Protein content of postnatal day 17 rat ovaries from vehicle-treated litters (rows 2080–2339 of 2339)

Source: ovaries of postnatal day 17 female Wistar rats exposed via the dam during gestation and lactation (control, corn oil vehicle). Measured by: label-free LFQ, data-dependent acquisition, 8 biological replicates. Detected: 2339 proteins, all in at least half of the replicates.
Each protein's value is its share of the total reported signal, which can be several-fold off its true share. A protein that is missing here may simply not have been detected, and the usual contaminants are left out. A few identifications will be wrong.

| Rank | Gene | Name | Amount (ppm) | Found in |
| --- | --- | --- | --- | --- |
| 2080 | Ltbp4 | Latent-transforming growth factor beta-binding protein 4 | 12 | 8/8 |
| 2081 | Prim2 | DNA primase large subunit | 12 | 8/8 |
| 2082 | Xab2 | Pre-mRNA-splicing factor SYF1 | 12 | 8/8 |
| 2083 | Atp5f1d | ATP synthase F(1) complex subunit delta, mitochondrial | 12 | 8/8 |
| 2084 | Ighg3 | Ig gamma-2C chain C region | 12 | 8/8 |
| 2085 | Ppm1f | Protein phosphatase 1F | 12 | 5/8 |
| 2086 | Efhd2 | EF-hand domain-containing protein D2 | 12 | 7/8 |
| 2087 | Abcf3 | ATP-binding cassette sub-family F member 3 | 11 | 6/8 |
| 2088 | Mrps6 | Small ribosomal subunit protein bS6m | 11 | 6/8 |
| 2089 | Fads2 | Acyl-CoA 6-desaturase | 11 | 7/8 |
| 2090 | Dnajc7 | DnaJ homolog subfamily C member 7 | 11 | 8/8 |
| 2091 | Hspa12a | Heat shock 70 kDa protein 12A | 11 | 8/8 |
| 2092 | Ppp6r1 |  | 11 | 6/8 |
| 2093 | Ap3m1 | AP-3 complex subunit mu-1 | 11 | 8/8 |
| 2094 | Skic2 | Superkiller complex protein 2 | 11 | 8/8 |
| 2095 | Nup35 | Nucleoporin NUP35 | 11 | 8/8 |
| 2096 | Deptor | DEP domain containing MTOR-interacting protein | 11 | 7/8 |
| 2097 | Prkcd | Protein kinase C delta type | 11 | 7/8 |
| 2098 | Afg3l2 | AFG3 like matrix AAA peptidase subunit 2 | 11 | 7/8 |
| 2099 | Mre11 | Double-strand break repair protein MRE11 | 11 | 8/8 |
| 2100 | Uchl5 | Ubiquitin carboxyl-terminal hydrolase | 11 | 8/8 |
| 2101 | Q642A4 | UPF0598 protein C8orf82 homolog | 11 | 8/8 |
| 2102 | Syap1 | Synapse-associated protein 1 | 11 | 8/8 |
| 2103 | Clpx | ATP-dependent clpX-like chaperone, mitochondrial | 11 | 8/8 |
| 2104 | Grwd1 | Glutamate-rich WD repeat-containing protein 1 | 11 | 8/8 |
| 2105 | C10h17orf75 | Similar to human chromosome 17 open reading frame 75 | 11 | 6/8 |
| 2106 | Usp19 | Ubiquitin carboxyl-terminal hydrolase 19 | 11 | 8/8 |
| 2107 | Chmp4b | Charged multivesicular body protein 4B | 11 | 8/8 |
| 2108 | Mettl16 | Methyltransferase-like protein | 11 | 7/8 |
| 2109 | Ogfr | Opioid growth factor receptor | 11 | 8/8 |
| 2110 | Psmg3 | Proteasome assembly chaperone 3 | 11 | 8/8 |
| 2111 | RT1-A1 |  | 11 | 5/8 |
| 2112 | Aasdhppt | L-aminoadipate-semialdehyde dehydrogenase-phosphopantetheinyl transferase | 11 | 7/8 |
| 2113 | Tial1 | Nucleolysin TIAR | 11 | 8/8 |
| 2114 | Aox1 | Aldehyde oxidase 1 | 11 | 6/8 |
| 2115 | Mrpl10 | Large ribosomal subunit protein uL10m | 11 | 7/8 |
| 2116 | Nhlrc3 | NHL repeat containing 3 | 11 | 6/8 |
| 2117 | Sqor | Sulfide:quinone oxidoreductase, mitochondrial | 10 | 8/8 |
| 2118 | Poldip3 | Polymerase delta-interacting protein 3 | 10 | 8/8 |
| 2119 | Dag1 | Dystroglycan 1 | 10 | 8/8 |
| 2120 | Myh10 | Myosin-10 | 10 | 7/8 |
| 2121 | Lipe | Hormone-sensitive lipase | 10 | 8/8 |
| 2122 | Aifm2 | Ferroptosis suppressor protein 1 | 10 | 4/8 |
| 2123 | Vac14 | Protein VAC14 homolog | 10 | 7/8 |
| 2124 | Hsd17b8 | (3R)-3-hydroxyacyl-CoA dehydrogenase | 10 | 7/8 |
| 2125 | Crat | Carnitine O-acetyltransferase | 10 | 4/8 |
| 2126 | Clpb | Mitochondrial disaggregase | 10 | 5/8 |
| 2127 | Nucb2 | Nucleobindin-2 | 10 | 7/8 |
| 2128 | Ints9 | Integrator complex subunit 9 | 10 | 7/8 |
| 2129 | Hip1 | Huntingtin interacting protein 1 | 10 | 6/8 |
| 2130 | Pold2 | DNA polymerase delta subunit 2 | 10 | 7/8 |
| 2131 | Gba | Glucosylceramidase | 10 | 5/8 |
| 2132 | Kif2a | Kinesin-like protein KIF2A | 10 | 8/8 |
| 2133 | Dhx57 |  | 10 | 7/8 |
| 2134 | Hectd1 | E3 ubiquitin-protein ligase | 10 | 8/8 |
| 2135 | Dhx30 | ATP-dependent RNA helicase DHX30 | 9.9 | 7/8 |
| 2136 | Smarce1 | SWI/SNF-related matrix-associated actin-dependent regulator of chromatin subfamily E member 1 | 9.9 | 8/8 |
| 2137 | Hat1 | Histone acetyltransferase type B catalytic subunit | 9.9 | 5/8 |
| 2138 | Cbr4 | 3-oxoacyl-[acyl-carrier-protein] reductase | 9.9 | 8/8 |
| 2139 | Tsr1 | Pre-rRNA-processing protein TSR1 homolog | 9.9 | 6/8 |
| 2140 | Rasa1 | Ras GTPase-activating protein 1 | 9.9 | 6/8 |
| 2141 | Trim5 | Tripartite motif-containing 5 | 9.8 | 7/8 |
| 2142 | Commd9 | COMM domain containing 9 | 9.8 | 6/8 |
| 2143 | Slc25a21 | Mitochondrial 2-oxodicarboxylate carrier | 9.6 | 4/8 |
| 2144 | Asl | Argininosuccinate lyase | 9.5 | 6/8 |
| 2145 | Phf5a | PHD finger-like domain-containing protein 5A | 9.5 | 8/8 |
| 2146 | Rfk |  | 9.4 | 5/8 |
| 2147 | Srp19 | Signal recognition particle 19 kDa protein | 9.3 | 6/8 |
| 2148 | Apoc2 | Apolipoprotein C-II | 9.3 | 4/8 |
| 2149 | Cul7 | Cullin-7 | 9.3 | 6/8 |
| 2150 | Pbxip1 | Pre-B-cell leukemia transcription factor-interacting protein 1 | 9.2 | 8/8 |
| 2151 | Apaf1 | Apoptotic protease-activating factor 1 | 9.2 | 8/8 |
| 2152 | Wbp2 | WW domain-binding protein 2 | 9.2 | 7/8 |
| 2153 | Rbpj | Recombination signal binding protein for immunoglobulin kappa J region | 9.1 | 6/8 |
| 2154 | Enoph1 | Enolase-phosphatase E1 | 9.1 | 8/8 |
| 2155 | Afdn | Afadin | 9.1 | 7/8 |
| 2156 | Cpsf1 |  | 9.1 | 7/8 |
| 2157 | Igkvl6 | Ig-like domain-containing protein | 9 | 8/8 |
| 2158 | Abhd3 | Phospholipase ABHD3 | 8.9 | 6/8 |
| 2159 | Fto | Alpha-ketoglutarate-dependent dioxygenase FTO | 8.9 | 7/8 |
| 2160 | Mix23 | Protein MIX23 | 8.9 | 8/8 |
| 2161 | Sumo1 | Small ubiquitin-related modifier 1 | 8.8 | 7/8 |
| 2162 | Tcaf1 | TRPM8 channel-associated factor 1 | 8.8 | 7/8 |
| 2163 | Gnai3 | Guanine nucleotide-binding protein G(i) subunit alpha-3 | 8.8 | 7/8 |
| 2164 | Acss1 | Acetyl-coenzyme A synthetase | 8.8 | 6/8 |
| 2165 | Nup107 | Nuclear pore complex protein Nup107 | 8.8 | 5/8 |
| 2166 | Tamm41 | Phosphatidate cytidylyltransferase, mitochondrial | 8.7 | 5/8 |
| 2167 | Tns1 | Tensin 1 | 8.7 | 8/8 |
| 2168 | Serping1 | Plasma protease C1 inhibitor | 8.7 | 7/8 |
| 2169 | Myo6 | Unconventional myosin-VI | 8.6 | 8/8 |
| 2170 | Pop1 | POP1 homolog, ribonuclease P/MRP subunit | 8.6 | 6/8 |
| 2171 | Cald1 | Non-muscle caldesmon | 8.6 | 7/8 |
| 2172 | Nup85 | Nuclear pore complex protein Nup85 | 8.5 | 5/8 |
| 2173 | Ifgga2l1 | Interferon-gamma-inducible GTPase Ifgga3 protein | 8.5 | 7/8 |
| 2174 | Tbcb | Tubulin-folding cofactor B | 8.4 | 8/8 |
| 2175 | Ndufb7 | NADH dehydrogenase [ubiquinone] 1 beta subcomplex subunit 7 | 8.4 | 8/8 |
| 2176 | Sphk2 |  | 8.4 | 7/8 |
| 2177 | Tex12 |  | 8.4 | 8/8 |
| 2178 | LOC100912012 |  | 8.4 | 6/8 |
| 2179 | Col4a5 | Collagen type IV alpha 5 chain | 8.3 | 7/8 |
| 2180 | Pygm | Glycogen phosphorylase, muscle form | 8.3 | 6/8 |
| 2181 | Tpd52 |  | 8.3 | 6/8 |
| 2182 | Eif3a | Eukaryotic translation initiation factor 3 subunit A | 8.2 | 7/8 |
| 2183 | Rab11a/Rab11b | Ras-related protein Rab-11A | 8.2 | 6/8 |
| 2184 | Fmr1 | Fragile X messenger ribonucleoprotein 1 | 8.2 | 6/8 |
| 2185 | Vps26b | VPS26 retromer complex component B | 8.2 | 8/8 |
| 2186 | Nudt16l1 | Tudor-interacting repair regulator protein | 8.2 | 7/8 |
| 2187 | Zcchc11 |  | 8.2 | 8/8 |
| 2188 | Epb41l5 | Band 4.1-like protein 5 | 8.1 | 7/8 |
| 2189 | Osbpl9 | Oxysterol-binding protein | 8.1 | 6/8 |
| 2190 | Cst3 | Cystatin-C | 8 | 8/8 |
| 2191 | Cyp1b1 | Cytochrome P450 1B1 | 8 | 4/8 |
| 2192 | Cdk5 | Cyclin-dependent kinase 5 | 8 | 8/8 |
| 2193 | Cobll1 | Cordon-bleu WH2 repeat protein-like 1 | 8 | 7/8 |
| 2194 | Eif2b4 | Translation initiation factor eIF2B subunit delta | 8 | 8/8 |
| 2195 | Mrps30 | Mitochondrial ribosomal protein S30 | 7.9 | 7/8 |
| 2196 | Epb41l3 | Erythrocyte membrane protein band 4.1-like 3 | 7.9 | 6/8 |
| 2197 | Ranbp10 | RAN binding protein 10 | 7.9 | 5/8 |
| 2198 | Stag2 | Cohesin subunit SA | 7.8 | 7/8 |
| 2199 | Srd5a1 | 3-oxo-5-alpha-steroid 4-dehydrogenase 1 | 7.7 | 5/8 |
| 2200 | Ecsit | Evolutionarily conserved signaling intermediate in Toll pathway, mitochondrial | 7.7 | 7/8 |
| 2201 | Nup58 | Nucleoporin p58/p45 | 7.7 | 7/8 |
| 2202 | Acbd3 |  | 7.6 | 5/8 |
| 2203 | Stim1 | Stromal interaction molecule 1 | 7.6 | 8/8 |
| 2204 | Spag9 | C-Jun-amino-terminal kinase-interacting protein 4 | 7.6 | 8/8 |
| 2205 | Atxn2 | Ataxin 2 | 7.5 | 6/8 |
| 2206 | Hspa2 | Heat shock-related 70 kDa protein 2 | 7.5 | 6/8 |
| 2207 | Gatad2a | GATA zinc finger domain containing 2A | 7.5 | 8/8 |
| 2208 | Hspa14 | Heat shock 70 kDa protein 14 | 7.5 | 5/8 |
| 2209 | Tjp1 | Tight junction protein 1 | 7.5 | 6/8 |
| 2210 | Prkaa1 | 5'-AMP-activated protein kinase catalytic subunit alpha-1 | 7.5 | 8/8 |
| 2211 | Fam50a | Family with sequence similarity 50, member A | 7.4 | 7/8 |
| 2212 | Pdlim3 | PDZ and LIM domain protein 3 | 7.4 | 6/8 |
| 2213 | Sh3glb1 | Endophilin-B1 | 7.4 | 6/8 |
| 2214 | Epm2aip1 | EPM2A interacting protein 1 | 7.4 | 5/8 |
| 2215 | Triobp |  | 7.4 | 8/8 |
| 2216 | Msh6 | DNA mismatch repair protein | 7.4 | 7/8 |
| 2217 | Klc4 | Kinesin light chain 4 | 7.4 | 4/8 |
| 2218 | Fam162a | Protein FAM162A | 7.3 | 8/8 |
| 2219 | Glg1 | Golgi apparatus protein 1 | 7.3 | 5/8 |
| 2220 | Ncl | Nucleolin | 7.3 | 5/8 |
| 2221 | Cul2 | Cullin 2 | 7.3 | 8/8 |
| 2222 | Heph | Hephaestin | 7.2 | 5/8 |
| 2223 | Krt18 | Keratin, type I cytoskeletal 18 | 7.1 | 5/8 |
| 2224 | Lima1 | LIM domain and actin-binding protein 1 | 7.1 | 8/8 |
| 2225 | Esr2 | Estrogen receptor beta | 7 | 7/8 |
| 2226 | Mrto4 |  | 7 | 8/8 |
| 2227 | Copg2 | Coatomer subunit gamma-2 | 7 | 5/8 |
| 2228 | Prpf3 | U4/U6 small nuclear ribonucleoprotein Prp3 | 7 | 8/8 |
| 2229 | Ubl4a | Ubiquitin-like protein 4A | 7 | 8/8 |
| 2230 | Sdhd | Succinate dehydrogenase [ubiquinone] cytochrome b small subunit, mitochondrial | 6.9 | 5/8 |
| 2231 | Pcbd2 | Thioredoxin domain containing 15 | 6.8 | 8/8 |
| 2232 | LOC100361144 |  | 6.8 | 8/8 |
| 2233 | Zdbf2 | Zinc finger, DBF-type containing 2 | 6.7 | 8/8 |
| 2234 | Smchd1 | Structural maintenance of chromosomes flexible hinge domain containing 1 | 6.7 | 7/8 |
| 2235 | Inppl1 | Phosphatidylinositol 3,4,5-trisphosphate 5-phosphatase 2 | 6.6 | 6/8 |
| 2236 | Ranbp3 | Ran-binding protein 3 | 6.6 | 8/8 |
| 2237 | Psmb10 | Proteasome subunit beta type-10 | 6.6 | 8/8 |
| 2238 | Pno1 | RNA-binding protein PNO1 | 6.6 | 4/8 |
| 2239 | Mpc2 | Mitochondrial pyruvate carrier 2 | 6.6 | 8/8 |
| 2240 | Ap1s1 |  | 6.6 | 8/8 |
| 2241 | Crebbp | Histone lysine acetyltransferase CREBBP | 6.5 | 7/8 |
| 2242 | Vwa5al1 | von Willebrand factor A domain-containing protein 5A | 6.5 | 8/8 |
| 2243 | Emc8 | ER membrane protein complex subunit 8 | 6.4 | 5/8 |
| 2244 | Rab5a | Ras-related protein Rab-5A | 6.3 | 6/8 |
| 2245 | Yap1 | Transcriptional coactivator YAP1 | 6.3 | 8/8 |
| 2246 | Tfcp2 | Transcription factor CP2 | 6.3 | 5/8 |
| 2247 | M0RCH8 |  | 6.3 | 6/8 |
| 2248 | S100a16 |  | 6.3 | 6/8 |
| 2249 | As3mt | Arsenite methyltransferase | 6.2 | 8/8 |
| 2250 | Paxbp1 | PAX3 and PAX7 binding protein 1 | 6.2 | 5/8 |
| 2251 | Rhot2 | Mitochondrial Rho GTPase 2 | 6.2 | 7/8 |
| 2252 | Afap1l2 | Actin filament-associated protein 1-like 2 | 6.1 | 8/8 |
| 2253 | Pex19 | Peroxisomal biogenesis factor 19 | 6.1 | 8/8 |
| 2254 | Ptk7 |  | 6 | 8/8 |
| 2255 | Pmm2 | Phosphomannomutase | 6 | 6/8 |
| 2256 | Crabp2 | Cellular retinoic acid-binding protein 2 | 6 | 8/8 |
| 2257 | Dock7 | Dedicator of cytokinesis 7 | 6 | 4/8 |
| 2258 | Gpd1 | Glycerol-3-phosphate dehydrogenase [NAD(+)], cytoplasmic | 5.9 | 6/8 |
| 2259 | Ppp1r10 | Serine/threonine-protein phosphatase 1 regulatory subunit 10 | 5.9 | 7/8 |
| 2260 | Rbx1 | E3 ubiquitin-protein ligase RBX1 | 5.8 | 6/8 |
| 2261 | Nup160 | Nucleoporin 160 | 5.7 | 7/8 |
| 2262 | Serpina4 | Serpin family A member 4 | 5.7 | 7/8 |
| 2263 | Myh11 | Myosin-11 | 5.7 | 5/8 |
| 2264 | Nelfa | Wolf-Hirschhorn syndrome candidate 2 (Human) | 5.6 | 7/8 |
| 2265 | Atp1a1 | Sodium/potassium-transporting ATPase subunit alpha-1 | 5.5 | 4/8 |
| 2266 | Usp47 | Ubiquitin carboxyl-terminal hydrolase | 5.4 | 6/8 |
| 2267 | Kcmf1 |  | 5.4 | 6/8 |
| 2268 | Mrpl4 | Large ribosomal subunit protein uL4m | 5.4 | 6/8 |
| 2269 | Mapk9 | Mitogen-activated protein kinase 9 | 5.3 | 4/8 |
| 2270 | Bphl | Biphenyl hydrolase-like (Serine hydrolase) | 5.2 | 7/8 |
| 2271 | Pdlim4 | PDZ and LIM domain protein 4 | 5.2 | 8/8 |
| 2272 | Ikbip | Inhibitor of nuclear factor kappa-B kinase-interacting protein | 5.1 | 7/8 |
| 2273 | Zc3hav1 | Zinc finger CCCH-type antiviral protein 1 | 5.1 | 7/8 |
| 2274 | Zcchc8 | Zinc finger CCHC domain-containing protein 8 | 5 | 5/8 |
| 2275 | C1h19orf12 | Similar to human chromosome 19 open reading frame 12 | 5 | 5/8 |
| 2276 | P3h4 | Endoplasmic reticulum protein SC65 | 4.9 | 7/8 |
| 2277 | Rilpl1 | RILP-like protein 1 | 4.9 | 6/8 |
| 2278 | Casp3 | Caspase-3 | 4.9 | 6/8 |
| 2279 | Efemp2 | EGF containing fibulin extracellular matrix protein 2 | 4.9 | 6/8 |
| 2280 | Cast | Calpastatin | 4.8 | 7/8 |
| 2281 | Ggps1 | Geranylgeranyl pyrophosphate synthase | 4.7 | 4/8 |
| 2282 | Dock1 |  | 4.7 | 6/8 |
| 2283 | Mki67 | Marker of proliferation Ki-67 | 4.7 | 6/8 |
| 2284 | Surf4 |  | 4.7 | 5/8 |
| 2285 | Auh | Methylglutaconyl-CoA hydratase, mitochondrial | 4.7 | 7/8 |
| 2286 | Ppp2r1b | Serine/threonine-protein phosphatase 2A 65 kDa regulatory subunit A beta isoform | 4.7 | 5/8 |
| 2287 | Fnta | Protein farnesyltransferase/geranylgeranyltransferase type-1 subunit alpha | 4.6 | 8/8 |
| 2288 | LOC120098629 | 60S ribosomal protein L29 | 4.5 | 8/8 |
| 2289 | Rrp12 | Ribosomal RNA processing 12 | 4.5 | 5/8 |
| 2290 | Acaca | Acetyl-CoA carboxylase 1 | 4.4 | 6/8 |
| 2291 | Zfp326 | DBIRD complex subunit ZNF326 | 4.4 | 6/8 |
| 2292 | Exoc8 | Exocyst complex component 8 | 4.4 | 4/8 |
| 2293 | Armc8 | Armadillo repeat-containing protein 8 | 4.3 | 6/8 |
| 2294 | Smpd1 | Sphingomyelin phosphodiesterase | 4.2 | 6/8 |
| 2295 | Rbm17 | Splicing factor 45 | 4.2 | 8/8 |
| 2296 | Man2c1 | Alpha-mannosidase 2C1 | 4.2 | 5/8 |
| 2297 | Arid1a | AT-rich interaction domain 1A | 4.1 | 7/8 |
| 2298 | Cr1l | Complement component receptor 1-like protein | 4.1 | 6/8 |
| 2299 | Nup54 | Nuclear pore complex protein Nup54 | 4.1 | 6/8 |
| 2300 | Tcn2 | Transcobalamin-2 | 4 | 5/8 |
| 2301 | Tnxb |  | 4 | 6/8 |
| 2302 | Mrpl37 | Large ribosomal subunit protein mL37 | 3.9 | 4/8 |
| 2303 | AABR07034438.1 | UBX domain-containing protein 7 | 3.9 | 4/8 |
| 2304 | Pym1 | PYM homolog 1, exon junction complex associated factor | 3.8 | 6/8 |
| 2305 | C7 |  | 3.8 | 6/8 |
| 2306 | Atp5mc2/Atp5mc1 | ATP synthase F(0) complex subunit C2, mitochondrial | 3.8 | 6/8 |
| 2307 | Cggbp1 | CGG triplet repeat binding protein 1 | 3.7 | 8/8 |
| 2308 | Tubgcp2 |  | 3.7 | 7/8 |
| 2309 | Ndufa7 | NADH dehydrogenase [ubiquinone] 1 alpha subcomplex subunit 7 | 3.6 | 7/8 |
| 2310 | Sorcs2 | Sortilin-related VPS10 domain containing receptor 2 | 3.6 | 5/8 |
| 2311 | Mccc1 | Methylcrotonoyl-CoA carboxylase subunit alpha, mitochondrial | 3.5 | 6/8 |
| 2312 | Tppp3 | Tubulin polymerization-promoting protein family member 3 | 3.5 | 4/8 |
| 2313 | Casp2 | Caspase-2 | 3.4 | 5/8 |
| 2314 | Stau1 | Double-stranded RNA-binding protein Staufen homolog 1 | 3.4 | 5/8 |
| 2315 | Insr | Insulin receptor | 3.4 | 5/8 |
| 2316 | Chmp5 | Charged multivesicular body protein 5 | 3.4 | 6/8 |
| 2317 | Gtf3c5 | General transcription factor 3C polypeptide 5 | 3.3 | 5/8 |
| 2318 | Sdcbp | Syntenin-1 | 3.3 | 4/8 |
| 2319 | Atp2a2 | Sarcoplasmic/endoplasmic reticulum calcium ATPase 2 | 3.2 | 5/8 |
| 2320 | Grb2 | Growth factor receptor-bound protein 2 | 3.1 | 4/8 |
| 2321 | Ptp4a2 | Protein tyrosine phosphatase type IVA 2 | 3 | 7/8 |
| 2322 | Numa1 | Nuclear mitotic apparatus protein 1 | 2.9 | 7/8 |
| 2323 | Mycbp |  | 2.9 | 8/8 |
| 2324 | Dtymk | dTMP kinase | 2.9 | 7/8 |
| 2325 | Naglu | Alpha-N-acetylglucosaminidase | 2.8 | 4/8 |
| 2326 | Nup43 | Nucleoporin 43 | 2.8 | 6/8 |
| 2327 | Hexb | Beta-hexosaminidase subunit beta | 2.7 | 5/8 |
| 2328 | Lin7c/Lin7a | Protein lin-7 homolog C | 2.7 | 5/8 |
| 2329 | Diaph1 | Protein diaphanous homolog 1 | 2.4 | 5/8 |
| 2330 | Carmil1 | Capping protein regulator and myosin 1 linker 1 | 2.4 | 5/8 |
| 2331 | Vps53 |  | 2.3 | 4/8 |
| 2332 | Naprt | Nicotinate phosphoribosyltransferase | 2.3 | 4/8 |
| 2333 | Cma1 | Chymase | 2.2 | 4/8 |
| 2334 | Mecp2 | Methyl-CpG-binding protein 2 | 2.1 | 7/8 |
| 2335 | Pacs1 | Phosphofurin acidic cluster sorting protein 1 | 2 | 4/8 |
| 2336 | Cpsf7 | Cleavage and polyadenylation specificity factor subunit 7 | 1.8 | 5/8 |
| 2337 | Lmod1 |  | 1.7 | 4/8 |
| 2338 | Ptpn1 | Tyrosine-protein phosphatase non-receptor type 1 | 1.7 | 4/8 |
| 2339 | Tcerg1 | Transcription elongation regulator 1 | 0.21 | 4/8 |